== fermt1, Fermitin family member 1 in Danio rerio ==

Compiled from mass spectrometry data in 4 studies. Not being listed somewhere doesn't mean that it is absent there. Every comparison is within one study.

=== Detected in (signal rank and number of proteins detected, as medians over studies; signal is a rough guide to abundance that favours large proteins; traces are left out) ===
- gastrointestinal tract: #1100 of 1700 (1 study)
- embryo: #2700 of 7700 (1 study)
- larva: #3000 of 6000 (1 study)
- larval trunk: #3000 of 5700 (1 study)